# Glucosamine-6-phosphate deaminase (nagB) in Escherichia coli

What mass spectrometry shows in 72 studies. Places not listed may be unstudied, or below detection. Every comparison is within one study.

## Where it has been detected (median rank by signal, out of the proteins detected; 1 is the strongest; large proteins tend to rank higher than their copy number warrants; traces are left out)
- biofilm (Proteus mirabilis with Escherichia coli) | #160 of 5300 (1 study)
- biofilm (Proteus mirabilis with Escherichia coli with Enterococcus faecalis) | #200 of 5700 (1 study)
- adhered cells | #290 of 1000 (1 study)
- cultured cells (Escherichia coli with Escherichia virus T7) | #480 of 2700 (1 study)
- biofilm | #470 of 2100 (2 studies, 380 to 560)
- cultured cells | #550 of 1700 (62 studies, middle half 390 to 810)
- cultured cells (Escherichia coli with Escherichia phage hildybeyeler) | #650 of 2400 (1 study)
- cultured cells (Escherichia coli with Eggerthella lenta) | #520 of 1300 (1 study)
- cultured cells (Escherichia coli with Piromyces finnis) | #930 of 1600 (1 study)

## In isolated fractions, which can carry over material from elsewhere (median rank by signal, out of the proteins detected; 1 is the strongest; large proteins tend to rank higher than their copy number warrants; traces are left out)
- cultured cells, soluble high molecular weight fraction | #190 of 1800 (1 study)
- cultured cells, Tris-soluble fraction | #250 of 830 (1 study)
- cultured cells, insoluble fraction | #450 of 1900 (1 study)

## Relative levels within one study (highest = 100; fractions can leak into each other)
- fractions of cultured cells: Tris-soluble fraction 100

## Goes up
- Escherichia coli K-12 cells; editing-deficient IleRS vs wild-type IleRS, both with clpB deletion and norvaline added: 1.6-fold (n=4)
- Escherichia coli K-12 cells; norvaline added vs no addition, editing-deficient IleRS with clpB deletion: 1.7-fold (n=4)
- Escherichia coli W3110 Δrha cells carrying a rhamnose-inducible expression vector, grown in LB; periplasmic hGH production (Hbp signal peptide) vs empty vector: 2-fold (n=3)
- Escherichia coli W3110 Δrha cells carrying a rhamnose-inducible expression vector, grown in LB; periplasmic hGH production (OmpA signal peptide) vs empty vector: 1.6-fold (n=3)
- Escherichia coli W3110 Δrha cells carrying a rhamnose-inducible expression vector, grown in LB; periplasmic hGH production (PhoA signal peptide) vs empty vector: 1.8-fold (n=3)
- Escherichia coli K-12 DH5α cells grown in M9LB medium; early stationary phase vs exponential phase: 1.6-fold (n=3)
- Escherichia coli BW25113 cells grown anaerobically in LB with nitrate; 2,2'-dipyridyl (iron chelation) vs no chelator, in tusA deletion: 1.6-fold (n=3)
- engineered formatotrophic Escherichia coli K4 strains carrying the mevalonate pathway plasmid; K4M* strain vs K4e parental strain, during mevalonate production: 4.5-fold (n=4)
- engineered formatotrophic Escherichia coli K4 strains carrying the mevalonate pathway plasmid; evolved K4Me1 vs K4e parental strain, during mevalonate production: 5.9-fold (n=4)
- engineered formatotrophic Escherichia coli K4 strains carrying the mevalonate pathway plasmid; evolved K4Me2 vs K4e parental strain, during mevalonate production: 4.4-fold (n=4)
- engineered formatotrophic Escherichia coli K4 strains; evolved K4Me1 vs K4e parental strain: 2.5-fold (n=3)
- engineered formatotrophic Escherichia coli K4 strains; evolved K4Me2 vs K4e parental strain: 1.7-fold (n=3)

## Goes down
- Escherichia coli MG1655 cells grown in LB; dnaKJ deletion vs wild type: 1.6-fold (n=2)
- Escherichia coli MG1655 cells grown in LB; dnaKJ and lon deletion vs wild type: 1.6-fold (n=2)
- Escherichia coli K-12 cells growing in LB; 90 min outgrowth vs stationary phase (0 min): 3.1-fold (n=2)
- Escherichia coli K-12 MG1655 cells grown in Gutnick minimal medium and nitrogen-starved for 24 h; hfq deletion vs wild type: 2.4-fold (n=3)
- Escherichia coli ATCC 25922 grown to early stationary phase in Mueller-Hinton broth; nitroxoline-resistant mutant M10 vs wild type: 2.4-fold (n=4)

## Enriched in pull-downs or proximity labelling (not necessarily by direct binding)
- streptavidin pull-downs from wild-type Escherichia coli cell lysate; Ap3A photoaffinity probe with UV vs beads only: 180-fold (n=3)
- streptavidin pull-downs from wild-type Escherichia coli cell lysate; Ap3A photoaffinity probe vs control compound con-1: 160-fold (n=3)
- streptavidin pull-downs from wild-type Escherichia coli cell lysate; Ap4A photoaffinity probe with UV vs beads only: 56-fold (n=3)
- streptavidin pull-downs from wild-type Escherichia coli cell lysate; Ap4A photoaffinity probe vs control compound con-1: 53-fold (n=3)
- streptavidin pull-downs from wild-type Escherichia coli cell lysate; Ap4A photoaffinity probe with UV vs without UV: 24-fold (n=3)
- photoaffinity probe streptavidin pull-downs from Escherichia coli K-12 lysate; phosphohistidine analog probe pull-down vs methyl control probe pull-down: 6-fold (n=3)

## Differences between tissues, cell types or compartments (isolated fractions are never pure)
- Escherichia coli K-12 MG1655 cells grown in LB to early stationary phase; Tris/Triton X-100-soluble fraction vs Tris-soluble fraction: quantified only in Tris-soluble (n=3)
- Escherichia coli cultured cells; outer membrane vesicles vs parent whole bacteria: 16-fold lower (n=3)